# Canis lupus AZGP1 Alpha-2-glycoprotein 1, zinc-binding

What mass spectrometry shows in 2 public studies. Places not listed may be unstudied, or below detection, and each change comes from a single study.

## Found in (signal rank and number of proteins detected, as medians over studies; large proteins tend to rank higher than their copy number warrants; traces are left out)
• cerebrospinal fluid  rank 98 of 1000 (1 study)
• blood plasma  rank 86 of 220 (1 study)

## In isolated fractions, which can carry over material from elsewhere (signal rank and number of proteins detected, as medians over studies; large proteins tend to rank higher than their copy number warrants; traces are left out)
• cerebrospinal fluid, depleted of abundant proteins  rank 100 of 1100 (1 study)
• cerebrospinal fluid, SEC fraction 5  rank 240 of 1200 (1 study)
• cerebrospinal fluid, extracellular vesicles  rank 330 of 1300 (1 study)

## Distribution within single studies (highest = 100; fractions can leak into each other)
• fractions of cerebrospinal fluid: whole 100, depleted of abundant proteins 74, SEC fraction 5 12, extracellular vesicles 11, down to SEC fraction 4 2

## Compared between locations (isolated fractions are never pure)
• pooled cerebrospinal fluid from dogs | SEC fraction 3 (EV-enriched) vs intact CSF | 8.5-fold lower (n=3)
• pooled cerebrospinal fluid from dogs | SEC fraction 3 vs SEC fraction 4 | 4.7-fold higher (n=3)